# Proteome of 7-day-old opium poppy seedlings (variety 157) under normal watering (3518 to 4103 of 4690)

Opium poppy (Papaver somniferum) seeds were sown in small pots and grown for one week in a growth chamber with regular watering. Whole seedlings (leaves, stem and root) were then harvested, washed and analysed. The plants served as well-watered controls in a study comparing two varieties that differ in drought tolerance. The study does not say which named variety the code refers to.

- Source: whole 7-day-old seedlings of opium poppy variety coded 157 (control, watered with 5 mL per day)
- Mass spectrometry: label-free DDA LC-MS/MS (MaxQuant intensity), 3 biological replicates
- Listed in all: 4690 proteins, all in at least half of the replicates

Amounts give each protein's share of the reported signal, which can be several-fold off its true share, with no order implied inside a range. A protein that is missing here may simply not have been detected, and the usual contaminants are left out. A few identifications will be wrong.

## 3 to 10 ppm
symbol,name
C5167_000074,J domain-containing protein
C5167_000210,LOB domain-containing protein
C5167_000343,aspartyl aminopeptidase
C5167_000425,Aquaporin
C5167_000461,Pectin acetylesterase
C5167_000465,Lipase_GDSL domain-containing protein
C5167_000598,Bet_v_1 domain-containing protein
C5167_000638,V-type proton ATPase subunit a
C5167_000796,RRM domain-containing protein
C5167_001024,Metallophos domain-containing protein
C5167_001116,Bulb-type lectin domain-containing protein
C5167_001120,Uncharacterized protein
C5167_001253,AAA domain-containing protein
C5167_001299,Myb-like domain-containing protein
C5167_001327,Rhodanese domain-containing protein
C5167_001334,Uncharacterized protein
C5167_001467,Thioredoxin domain-containing protein
C5167_001478,Serine hydroxymethyltransferase
C5167_001495,S-acyltransferase
C5167_001580,18 kDa seed maturation protein
C5167_001716,Phenylalanine ammonia-lyase
C5167_001866,Uncharacterized protein
C5167_001949,Histone-lysine N-methyltransferase
C5167_001976,Arf-GAP domain-containing protein
C5167_002025,Polynucleotide phosphorylase 1
C5167_002052,DUF3148 domain-containing protein
C5167_002058,Component of oligomeric Golgi complex 4
C5167_002075,t-SNARE coiled-coil homology domain-containing protein
C5167_002088,Inositol polyphosphate multikinase
C5167_002124,Structural maintenance of chromosomes protein
C5167_002142,Protein kinase domain-containing protein
C5167_002245,Thioredoxin domain-containing protein
C5167_002273,Mur_ligase_M domain-containing protein
C5167_002327,Autophagy-related protein 27
C5167_002362,DUF538 domain-containing protein
C5167_002495,NAD(P)H dehydrogenase (quinone)
C5167_002525,Vps5 domain-containing protein
C5167_002538,Uncharacterized protein
C5167_002629,AAI domain-containing protein
C5167_002915,GTP cyclohydrolase II
C5167_002970,Cytochrome P450
C5167_003264,Proteasome-associated protein ECM29 homolog
C5167_003402,E3 ubiquitin protein ligase
C5167_003433,Cysteine proteinase inhibitor
C5167_003444,Thioredoxin domain-containing protein
C5167_003459,Bet_v_1 domain-containing protein
C5167_003489,Phospholipase C
C5167_003525,FCP1 homology domain-containing protein
C5167_003579,Uncharacterized protein
C5167_003603,Ubiquitinyl hydrolase 1
C5167_003764,Golgi SNAP receptor complex member 1
C5167_003779,Large ribosomal subunit protein uL4c
C5167_003871,Histone domain-containing protein
C5167_004430,Protein kinase domain-containing protein
C5167_004568,RRM domain-containing protein
C5167_004767,C2 domain-containing protein
C5167_004778,Stress-response A/B barrel domain-containing protein
C5167_004781,RmlD-like substrate binding domain-containing protein
C5167_004825,S-protein homolog
C5167_004832,LTI65/LTI78 N-terminal domain-containing protein
C5167_004915,Fe2OG dioxygenase domain-containing protein
C5167_004999,Aminotran_1_2 domain-containing protein
C5167_005040,CPSF_A domain-containing protein
C5167_005056,Uncharacterized protein
C5167_005138,Methenyltetrahydrofolate cyclohydrolase
C5167_005151,Peroxidase
C5167_005184,Nitroreductase domain-containing protein
C5167_005208,Proteasome subunit alpha type
C5167_005211,SAM_MT_RSMB_NOP domain-containing protein
C5167_005384,Elongator complex protein 5
C5167_005590,Ubiquitin receptor RAD23
C5167_005602,peptidyl-tRNA hydrolase
C5167_005648,Nudix hydrolase domain-containing protein
C5167_005679,"Protein CHAPERONE-LIKE PROTEIN OF POR1, chloroplastic"
C5167_005813,Flavonoid 3'-hydroxylase
C5167_005822,Chromatin modification-related protein EAF7
C5167_006025,Inositol hexakisphosphate and diphosphoinositol-pentakisphosphate kinase
C5167_006170,Pescadillo homolog
C5167_006218,Major facilitator superfamily (MFS) profile domain-containing protein
C5167_006465,Ribosomal RNA-processing protein 40
C5167_006736,GRAM domain-containing protein
C5167_006800,Hydrolase_4 domain-containing protein
C5167_006866,CBS domain-containing protein
C5167_006979,Aspartokinase
C5167_008114,Enoyl reductase (ER) domain-containing protein
C5167_008217,CG-1 domain-containing protein
C5167_008283,CRAL-TRIO domain-containing protein
C5167_008311,Uncharacterized protein
C5167_008406,Protein kinase domain-containing protein
C5167_008413,Glycosyltransferase 2-like domain-containing protein
C5167_008439,RIN4 pathogenic type III effector avirulence factor Avr cleavage site domain-containing protein
C5167_008461,Dirigent protein
C5167_008694,RanBP2-type domain-containing protein
C5167_008696,mRNA decay factor PAT1 domain-containing protein
C5167_008740,Glyceraldehyde-3-phosphate dehydrogenase
C5167_008766,Calcyclin-binding protein
C5167_008809,Dolichyl-diphosphooligosaccharide--protein glycosyltransferase subunit DAD1
C5167_008891,Leucine-rich repeat-containing N-terminal plant-type domain-containing protein
C5167_008990,J domain-containing protein
C5167_009028,Ycf2 N-terminal domain-containing protein
C5167_009036,3-hydroxybutyryl-CoA dehydrogenase
C5167_009152,PKS_ER domain-containing protein
C5167_009422,Serine/threonine protein phosphatase 2A regulatory subunit
C5167_009427,NAD(P)H dehydrogenase subunit 5
C5167_009441,Calcium permeable stress-gated cation channel 1
C5167_009500,RNA helicase
C5167_009515,C2 domain-containing protein
C5167_009608,Transmembrane protein 245
C5167_009945,Proline iminopeptidase
C5167_009957,Transmembrane protein
C5167_009959,Uncharacterized protein
C5167_010059,RING-type domain-containing protein
C5167_010071,NPH3 domain-containing protein
C5167_010129,AB hydrolase-1 domain-containing protein
C5167_010185,Granulins domain-containing protein
C5167_010237,DUF726 domain-containing protein
C5167_010287,DUF4005 domain-containing protein
C5167_010291,"ATP synthase subunit e, mitochondrial"
C5167_010400,Subtilisin-like protease
C5167_010419,Microsomal prostaglandin E synthase 2
C5167_010471,Protein DETOXIFICATION
C5167_010531,Xyloglucan endotransglucosylase/hydrolase
C5167_010566,RNA-dependent RNA polymerase
C5167_010666,Glyco_hyd_65N_2 domain-containing protein
C5167_010784,Glycosyltransferase
C5167_010836,Lipase_GDSL domain-containing protein
C5167_010852,L-ascorbate oxidase
C5167_010864,Nucleobase-ascorbate transporter 3
C5167_010888,Dynamin-type G domain-containing protein
C5167_011050,4-coumarate--CoA ligase
C5167_011159,Epimerase domain-containing protein
C5167_011328,Mitogen-activated protein kinase
C5167_011390,Glutathione S-transferase
C5167_011411,Peptidase S1 domain-containing protein
C5167_011537,Glycolipid transfer protein domain-containing protein
C5167_011603,Arf-GAP domain-containing protein
C5167_011967,CAP-Gly domain-containing protein
C5167_012061,Pro-apoptotic serine protease NMA111
C5167_012147,Pathogen-related protein
C5167_012201,SCD domain-containing protein
C5167_012204,Serine/threonine-protein phosphatase
C5167_012296,ACT domain-containing protein
C5167_012337,Peroxisomal nicotinamide adenine dinucleotide carrier
C5167_012494,SOUL heme-binding protein
C5167_012543,Protein arginine N-methyltransferase
C5167_012573,Uncharacterized protein
C5167_012613,Uncharacterized protein
C5167_012615,Signal peptidase I
C5167_012721,FPG_CAT domain-containing protein
C5167_012789,Clp R domain-containing protein
C5167_012852,PMEI domain-containing protein
C5167_012888,SUN domain-containing protein
C5167_012946,T-complex protein 11
C5167_012963,50S ribosomal protein L14
C5167_013002,Dihydrolipoamide acetyltransferase component of pyruvate dehydrogenase complex
C5167_013029,Pinin_SDK_memA domain-containing protein
C5167_013136,PAP_fibrillin domain-containing protein
C5167_013165,Sialyltransferase-like protein 1
C5167_013170,Usp domain-containing protein
C5167_013196,Uncharacterized protein
C5167_013253,GCV_T domain-containing protein
C5167_013271,Peptidase A1 domain-containing protein
C5167_013282,J domain-containing protein
C5167_013309,Ribonuclease P
C5167_013312,Methyltransferase PMT26
C5167_013439,MORF/ORRM1/DAG-like MORF domain-containing protein
C5167_013453,ABC transporter domain-containing protein
C5167_013497,Epimerase domain-containing protein
C5167_013613,Thioredoxin domain-containing protein
C5167_013615,Structural maintenance of chromosomes protein
C5167_013724,VID27 domain-containing protein
C5167_013808,"Phosphatidylinositol-3,4,5-trisphosphate 3-phosphatase"
C5167_013828,TIP41-like protein
C5167_013965,PlsC domain-containing protein
C5167_013989,ResB domain-containing protein
C5167_014041,5-3 exoribonuclease
C5167_014074,Microsomal prostaglandin E synthase 2
C5167_014078,WD_REPEATS_REGION domain-containing protein
C5167_014153,GFO_IDH_MocA domain-containing protein
C5167_014181,Exosome complex component N-terminal domain-containing protein
C5167_014401,Thioredox_DsbH domain-containing protein
C5167_014409,CULLIN_2 domain-containing protein
C5167_014413,Uncharacterized protein
C5167_014428,14_3_3 domain-containing protein
C5167_014443,Uncharacterized protein
C5167_014536,Ribosome-binding factor A
C5167_014616,Ferroxidase
C5167_014984,Uncharacterized protein
C5167_014988,CMP/dCMP-type deaminase domain-containing protein
C5167_015006,Cas1_AcylT domain-containing protein
C5167_015155,CBS domain-containing protein
C5167_015290,Selenoprotein H
C5167_015399,Glutamine amidotransferase type-2 domain-containing protein
C5167_015452,Glutaredoxin domain-containing protein
C5167_015559,Coatomer subunit beta
C5167_015621,Ribosomal protein S16
C5167_015627,Transmembrane protein
C5167_015761,GGACT domain-containing protein
C5167_015841,Protein FAM32A-like
C5167_017007,Ubiquitin-like domain-containing protein
C5167_017030,RING-type E3 ubiquitin transferase
C5167_017065,CTP synthase
C5167_017077,"Acetate/butyrate--CoA ligase AAE7, peroxisomal"
C5167_017089,Nascent polypeptide-associated complex subunit alpha-like UBA domain-containing protein
C5167_017113,Uncharacterized protein
C5167_017129,Galactokinase
C5167_017202,Protein kinase domain-containing protein
C5167_017277,Polyketide_cyc domain-containing protein
C5167_017445,Chitin-binding type-1 domain-containing protein
C5167_017452,Ribosomal_L18e/L15P domain-containing protein
C5167_017568,K Homology domain-containing protein
C5167_017571,Xylulose kinase
C5167_017579,AA_TRNA_LIGASE_II domain-containing protein
C5167_017693,Sm domain-containing protein
C5167_017865,Vesicle tethering protein Uso1/P115-like head domain-containing protein
C5167_017880,Caffeoyl-CoA O-methyltransferase
C5167_018242,Beta-galactosidase
C5167_018312,Uncharacterized protein
C5167_018335,RWD domain-containing protein
C5167_018361,Uncharacterized protein
C5167_018582,6-phosphogluconate dehydrogenase NADP-binding domain-containing protein
C5167_018674,Protein-serine/threonine phosphatase
C5167_018853,N6-L-threonylcarbamoyladenine synthase
C5167_018907,Glycosyltransferase
C5167_018957,Uncharacterized protein
C5167_018962,GBF-interacting protein 1 N-terminal domain-containing protein
C5167_018982,FCP1 homology domain-containing protein
C5167_019006,Uncharacterized protein
C5167_019046,Ubiquitin-specific protease family C19-related protein
C5167_019074,Small ubiquitin-related modifier
C5167_019147,SHSP domain-containing protein
C5167_019182,Receptor-interacting protein
C5167_019256,HotDog ACOT-type domain-containing protein
C5167_019279,DEX1 C-terminal domain-containing protein
C5167_019292,Lipase_GDSL domain-containing protein
C5167_019330,Aminotran_1_2 domain-containing protein
C5167_019358,Leucine-rich repeat-containing N-terminal plant-type domain-containing protein
C5167_019395,ANK_REP_REGION domain-containing protein
C5167_019414,3-hydroxyacyl-CoA dehydrogenase
C5167_019432,WEB family protein
C5167_019498,CTLH domain-containing protein
C5167_019633,Thioredoxin domain-containing protein
C5167_019763,Protein phosphatase 1 regulatory subunit 7
C5167_019813,Fe2OG dioxygenase domain-containing protein
C5167_020004,Abscisic acid receptor PYL2
C5167_020041,AMP_N domain-containing protein
C5167_020053,Uncharacterized protein
C5167_020134,Tyrosine decarboxylase
C5167_020164,XS domain-containing protein
C5167_020191,Protein FLX-like 3
C5167_020246,Cupin type-1 domain-containing protein
C5167_020285,Lactamase_B domain-containing protein
C5167_020321,WD_REPEATS_REGION domain-containing protein
C5167_020378,Vesicle-associated membrane protein 724
C5167_020402,NPH3 domain-containing protein
C5167_020614,Structural maintenance of chromosomes protein
C5167_020716,PRK domain-containing protein
C5167_020815,CNNM transmembrane domain-containing protein
C5167_020840,Branched-chain-amino-acid aminotransferase-like protein 1
C5167_020941,Desiccation-related protein PCC13-62
C5167_020950,AAA domain-containing protein
C5167_021030,FAD-binding PCMH-type domain-containing protein
C5167_021231,Lipase_GDSL domain-containing protein
C5167_021377,Phosphoenolpyruvate carboxykinase (ATP)
C5167_021835,Ubiquitin-like modifier-activating enzyme 5
C5167_021903,Glucose-6-phosphate 1-dehydrogenase
C5167_021908,Metal-nicotianamine transporter YSL6
C5167_021953,NTF2 domain-containing protein
C5167_022000,Pollen Ole e 1 allergen and extensin family protein
C5167_022080,VHS domain-containing protein
C5167_022108,C2 domain-containing protein
C5167_022226,Stress up-regulated Nod 19 protein
C5167_022278,TROVE domain-containing protein
C5167_022282,Serine C-palmitoyltransferase
C5167_022347,ABC transporter domain-containing protein
C5167_022366,Peroxidase
C5167_022470,ABC1 domain-containing protein
C5167_022471,Glucose-6-phosphate 1-dehydrogenase
C5167_022472,DNA-directed RNA polymerase
C5167_022556,Methyltransferase
C5167_022691,ANK_REP_REGION domain-containing protein
C5167_022701,Vacuolar protein-sorting-associated protein 33 homolog
C5167_022715,Ribosome biogenesis protein WDR12 homolog
C5167_022780,COBRA-like protein
C5167_022938,Peptidase A1 domain-containing protein
C5167_022989,Fructose-bisphosphate aldolase
C5167_023019,C2 domain-containing protein
C5167_023023,Tubulin domain-containing protein
C5167_023111,Plastocyanin-like domain-containing protein
C5167_023141,acidPPc domain-containing protein
C5167_023185,Aspergillus nuclease S(1)
C5167_023245,UBC core domain-containing protein
C5167_023353,MalT-like TPR region domain-containing protein
C5167_023398,TPR_REGION domain-containing protein
C5167_023436,BAT2 N-terminal domain-containing protein
C5167_023681,Chlororespiratory reduction 6
C5167_023689,Hydroxyproline O-arabinosyltransferase-like domain-containing protein
C5167_023753,TPR_REGION domain-containing protein
C5167_023794,"glucan endo-1,3-beta-D-glucosidase"
C5167_023831,Amine oxidase domain-containing protein
C5167_024053,4-methyl-5-beta-hydroxyethylthiazole kinase
C5167_024093,Transmembrane protein
C5167_024114,Cupin type-1 domain-containing protein
C5167_024221,COBRA C-terminal domain-containing protein
C5167_024493,Peroxidase
C5167_024495,Peroxidase
C5167_024506,Protein kinase domain-containing protein
C5167_024629,Uncharacterized protein
C5167_024667,Glutamine-dependent NAD(+) synthetase
C5167_024707,Protein kinase domain-containing protein
C5167_024763,DUF3700 domain-containing protein
C5167_024818,Ribosomal_S7 domain-containing protein
C5167_024937,CBS domain-containing protein
C5167_025001,Protein kinase domain-containing protein
C5167_025046,Gnk2-homologous domain-containing protein
C5167_025047,Aminoacyl-tRNA synthetase class II (D/K/N) domain-containing protein
C5167_025198,PPR_long domain-containing protein
C5167_025479,Ubiquitin-like domain-containing protein
C5167_025532,FACT complex subunit
C5167_025583,KH domain-containing protein
C5167_025595,Peroxidase
C5167_025627,Tudor domain-containing protein
C5167_025630,AAA domain-containing protein
C5167_025646,Glutathione transferase
C5167_025686,Chromo domain-containing protein
C5167_025759,Prolyl endopeptidase
C5167_025872,Rab-GAP TBC domain-containing protein
C5167_031407,Golgin candidate 6
C5167_031414,Peptidase_S9 domain-containing protein
C5167_031706,Diacylglycerol O-acyltransferase
C5167_031758,Leucyl-tRNA synthetase
C5167_031834,Uncharacterized protein
C5167_031865,Protein YIPF
C5167_031930,Uncharacterized protein
C5167_031932,RRM domain-containing protein
C5167_031953,Purple acid phosphatase
C5167_032039,DSBA domain-containing protein
C5167_032063,Vacuolar protein sorting-associated protein 51 homolog
C5167_032077,Threonyl-tRNA synthetase
C5167_032198,Cytochrome P450
C5167_032200,Enoyl-CoA hydratase
C5167_032406,PH domain-containing protein
C5167_032423,3-hydroxyisobutyryl-CoA hydrolase
C5167_032463,Uncharacterized protein
C5167_032531,NGN domain-containing protein
C5167_032545,Translocase of chloroplast
C5167_032798,Protein kinase domain-containing protein
C5167_032873,TPR_REGION domain-containing protein
C5167_032933,CSN8_PSD8_EIF3K domain-containing protein
C5167_033095,EF-hand domain-containing protein
C5167_033119,Nop domain-containing protein
C5167_033166,"Ribosome-recycling factor, chloroplastic"
C5167_033192,Large ribosomal subunit protein bL21m
C5167_033317,TPR_REGION domain-containing protein
C5167_033425,RCC1-like domain-containing protein
C5167_033568,Aquaporin
C5167_033653,CBS domain-containing protein
C5167_033657,Uncharacterized protein
C5167_033719,ANK_REP_REGION domain-containing protein
C5167_033733,Carboxypeptidase
C5167_033896,Ubiquitin-specific protease family C19-related protein
C5167_033905,PolyA_pol domain-containing protein
C5167_034104,Transmembrane 9 superfamily member
C5167_034165,PPM-type phosphatase domain-containing protein
C5167_034169,Uncharacterized protein
C5167_034243,UBA domain-containing protein
C5167_034255,60S ribosome subunit biogenesis protein NIP7 homolog
C5167_034279,MHD domain-containing protein
C5167_034291,Pectate lyase superfamily protein domain-containing protein
C5167_034608,RING-type E3 ubiquitin transferase
C5167_034627,EF-hand domain-containing protein
C5167_034648,Shikimate O-hydroxycinnamoyltransferase
C5167_034698,GHMP_kinases_N domain-containing protein
C5167_034719,GTP--RNA guanylyltransferase
C5167_034744,Peroxidase
C5167_034790,Bulb-type lectin domain-containing protein
C5167_034909,LEA_2 domain-containing protein
C5167_034916,Isopentenyl phosphate kinase
C5167_034953,Uncharacterized protein
C5167_035372,D-aminoacyl-tRNA deacylase
C5167_035381,Uncharacterized protein
C5167_036302,Tyrosinase_Cu-bd domain-containing protein
C5167_036312,WD_REPEATS_REGION domain-containing protein
C5167_036422,Lipoxygenase
C5167_036802,AMP-binding domain-containing protein
C5167_036869,WD_REPEATS_REGION domain-containing protein
C5167_036962,Uncharacterized protein
C5167_036976,USP domain-containing protein
C5167_036997,Uncharacterized protein
C5167_037006,VDE lipocalin domain-containing protein
C5167_037145,U1-type domain-containing protein
C5167_037229,Adenylate kinase isoenzyme 6 homolog
C5167_037276,Aa_trans domain-containing protein
C5167_037523,Maf-like protein
C5167_037530,MFS domain-containing protein
C5167_037630,BAH domain-containing protein
C5167_037653,FG-GAP repeat-containing protein
C5167_037665,Coatomer subunit alpha
C5167_037666,Aldehyde dehydrogenase
C5167_037765,Uncharacterized protein
C5167_037819,Dirigent protein
C5167_037868,L-ascorbate peroxidase
C5167_037896,4a-hydroxytetrahydrobiopterin dehydratase
C5167_037909,Lipase_GDSL domain-containing protein
C5167_037970,VKc domain-containing protein
C5167_038252,Allene oxide synthase
C5167_038374,Lactamase_B domain-containing protein
C5167_038536,NPH3 domain-containing protein
C5167_038575,Carbonic anhydrase
C5167_038717,Dolichyl-diphosphooligosaccharide--protein glycosyltransferase subunit 1
C5167_038761,RRM domain-containing protein
C5167_038932,STAR protein homodimerisation region domain-containing protein
C5167_039106,Abhydrolase_2 domain-containing protein
C5167_039136,Leucyl-tRNA synthetase
C5167_039149,BAH domain-containing protein
C5167_039206,Phytocyanin domain-containing protein
C5167_039286,protein-disulfide reductase
C5167_039293,PDZ domain-containing protein
C5167_039339,diacylglycerol kinase
C5167_039354,Hexosyltransferase
C5167_039487,YlmH_RBD domain-containing protein
C5167_039507,PPM-type phosphatase domain-containing protein
C5167_039575,Aminotran_1_2 domain-containing protein
C5167_039607,Pyruvate decarboxylase
C5167_039621,Lipase_GDSL domain-containing protein
C5167_039662,Uncharacterized protein
C5167_039739,Tim44 domain-containing protein
C5167_039983,Cation chloride cotransporter
C5167_040099,PH domain-containing protein
C5167_040301,Bulb-type lectin domain-containing protein
C5167_040410,Pyruvate carboxyltransferase domain-containing protein
C5167_040533,Conserved oligomeric Golgi complex subunit 6
C5167_040547,Bet_v_1 domain-containing protein
C5167_040557,Eukaryotic translation initiation factor 2A
C5167_040573,Chitin-binding type-1 domain-containing protein
C5167_040614,Zinc finger ZPR1-type domain-containing protein
C5167_040686,Uncharacterized protein
C5167_040719,Vacuolar protein sorting-associated protein 11 homolog
C5167_040766,Uncharacterized protein
C5167_040851,Conserved oligomeric Golgi complex subunit 1
C5167_040966,ADH_N domain-containing protein
C5167_040997,BP28CT domain-containing protein
C5167_041112,ANK_REP_REGION domain-containing protein
C5167_041116,Uncharacterized protein
C5167_041322,Peptidase A1 domain-containing protein
C5167_042308,Nop domain-containing protein
C5167_042326,Uncharacterized protein
C5167_042332,PDZ_3 domain-containing protein
C5167_042389,Leucine carboxyl methyltransferase 1 homolog
C5167_042474,FACT complex subunit SSRP1
C5167_042484,PHB domain-containing protein
C5167_042533,Ribose-5-phosphate isomerase
C5167_042628,Protein kinase domain-containing protein
C5167_042669,Multidrug resistance protein
C5167_042750,"Starch synthase, chloroplastic/amyloplastic"
C5167_042805,Splicing factor subunit
C5167_042835,Electron transfer flavoprotein subunit beta
C5167_042997,RRM domain-containing protein
C5167_043049,Pectinesterase
C5167_043054,Adenosine deaminase domain-containing protein
C5167_043058,Tryptophan synthase
C5167_043100,MFS domain-containing protein
C5167_043144,Polygalacturonase-like
C5167_043346,Acid phosphatase
C5167_043421,CULLIN_2 domain-containing protein
C5167_043427,Non-specific serine/threonine protein kinase
C5167_043755,Amine oxidase
C5167_043820,DNA-directed RNA polymerase
C5167_043822,DNA-directed RNA polymerase subunit
C5167_043851,CHCH domain-containing protein
C5167_043954,"1,2-dihydroxy-3-keto-5-methylthiopentene dioxygenase"
C5167_043985,Poly A polymerase head domain-containing protein
C5167_044143,Serine O-acetyltransferase
C5167_044329,Glycosyltransferase
C5167_044333,AAA domain-containing protein
C5167_044878,ABC transporter B family member 20
C5167_044929,"Sodium/metabolite cotransporter BASS4, chloroplastic"
C5167_044948,aspartyl aminopeptidase
C5167_045204,Beta-glucosidase
C5167_045220,RRM domain-containing protein
C5167_045246,Cation_ATPase_N domain-containing protein
C5167_045255,Protein kinase domain-containing protein
C5167_045282,Uncharacterized protein
C5167_045299,Peroxidase
C5167_045367,Transcription elongation factor
C5167_045481,FAS1 domain-containing protein
C5167_045488,FAD-binding PCMH-type domain-containing protein
C5167_045497,Ubiquitinyl hydrolase 1
C5167_045527,Amidohydro_3 domain-containing protein
C5167_045530,NAD(P)H dehydrogenase (quinone)
C5167_045571,MHD1 domain-containing protein
C5167_045611,Protein RRP5 homolog
C5167_045625,AB hydrolase-1 domain-containing protein
C5167_045655,Neprosin PEP catalytic domain-containing protein
C5167_045713,Dehydrin
C5167_045752,NHL repeat-containing protein
C5167_045802,OMPdecase
C5167_045819,Epimerase domain-containing protein
C5167_045833,PI-PLC Y-box domain-containing protein
C5167_045864,Cytochrome b5 heme-binding domain-containing protein
C5167_045868,Thioredoxin domain-containing protein
C5167_045889,Complex I-ESSS
C5167_045944,C3H1-type domain-containing protein
C5167_046013,Uncharacterized protein
C5167_046041,CR-type domain-containing protein
C5167_046089,HTH La-type RNA-binding domain-containing protein
C5167_046123,Glucosidase 2 subunit beta
C5167_046130,V-type proton ATPase subunit S1/VOA1 transmembrane domain-containing protein
C5167_046164,Cation-transporting ATPase
C5167_046207,Thioredoxin domain-containing protein
C5167_046220,type I protein arginine methyltransferase
C5167_046506,TLDc domain-containing protein
C5167_046690,Stress-response A/B barrel domain-containing protein
C5167_046768,Beta-hexosaminidase
C5167_046795,DYW_deaminase domain-containing protein
C5167_046843,Probable cytosolic iron-sulfur protein assembly protein CIAO1 homolog
C5167_046930,Charged multivesicular body protein 5
C5167_046960,J domain-containing protein
C5167_046967,Uncharacterized protein
C5167_046998,Folylpolyglutamate synthase
C5167_047322,xanthine dehydrogenase
C5167_047387,CHD3-type chromatin-remodeling factor PICKLE
C5167_047509,Beta-ketoacyl-[acyl-carrier-protein] synthase I
C5167_047534,O-methyltransferase domain-containing protein
C5167_047557,Peptidase S9 prolyl oligopeptidase catalytic domain-containing protein
C5167_047634,Glyco_18 domain-containing protein
C5167_047638,PORR domain-containing protein
C5167_048165,"Glucan endo-1,3-beta-D-glucosidase"
C5167_048185,Ycf2 N-terminal domain-containing protein
C5167_048221,Phospholipase D
C5167_048271,Uncharacterized protein
C5167_048493,Low-temperature-induced 65 kDa protein
C5167_048498,LTI65/LTI78 N-terminal domain-containing protein
C5167_048524,Nudix hydrolase domain-containing protein
C5167_048527,GFO_IDH_MocA domain-containing protein
C5167_048671,Protein kinase domain-containing protein
C5167_048683,AT-hook motif nuclear-localized protein
C5167_048841,Pectinesterase
C5167_048852,Oxidored_FMN domain-containing protein
C5167_048875,RING-type domain-containing protein
C5167_048895,LigB domain-containing protein
C5167_048919,RRM domain-containing protein
C5167_048921,EF-hand domain-containing protein
C5167_048970,NIF system FeS cluster assembly NifU C-terminal domain-containing protein
C5167_049030,LysM domain-containing protein
C5167_049102,Protein-serine/threonine phosphatase
C5167_049109,Ubiquitin-like domain-containing protein
C5167_049337,Aldo_ket_red domain-containing protein
C5167_049490,zf-CHCC domain-containing protein
C5167_049508,Metal tolerance protein 1-like
C5167_049660,"Lon protease homolog 2, peroxisomal"
C5167_049713,LysM domain-containing protein
C5167_049774,AAA domain-containing protein
C5167_049858,Methyltransf_11 domain-containing protein
C5167_049872,Uncharacterized protein
C5167_049897,Malate dehydrogenase
C5167_049952,Ubiquitin carboxyl-terminal hydrolase
C5167_050035,UBX domain-containing protein
C5167_050108,Rubis-subs-bind domain-containing protein
C5167_050150,Nup54 domain-containing protein
C5167_050172,RNA helicase
C5167_050245,Protein FLX-like 2
C5167_050316,CRM domain-containing protein
C5167_050331,J domain-containing protein
C5167_050333,MFS domain-containing protein
C5167_050343,Nicastrin
C5167_050351,Protein kinase domain-containing protein
C5167_050356,Endoplasmic reticulum transmembrane protein
C5167_050414,UBX domain-containing protein
C5167_050435,C3H1-type domain-containing protein
C5167_050446,SET domain-containing protein
C5167_050598,Bet_v_1 domain-containing protein
C5167_050604,Coiled-coil domain-containing protein 12
C5167_050629,"DNA repair RAD52-like protein 1, mitochondrial"
C5167_050631,Uncharacterized protein
C5167_050773,"Succinate dehydrogenase assembly factor 2, mitochondrial"
C5167_050825,Myb/SANT-like DNA-binding domain-containing protein
C5167_050831,ZFYVE26-like TPR repeats domain-containing protein
C5167_050859,Two-on-two hemoglobin-3
C5167_051010,Peptidase_S26 domain-containing protein
C5167_051149,DNA-directed RNA polymerase
COQ6,"Ubiquinone biosynthesis monooxygenase COQ6, mitochondrial"
DIOX5,Fe2OG dioxygenase domain-containing protein
FEN1,Flap endonuclease 1
LSM5,U6 snRNA-associated Sm-like protein LSm5
MENG,"2-phytyl-1,4-beta-naphthoquinone methyltransferase, chloroplastic"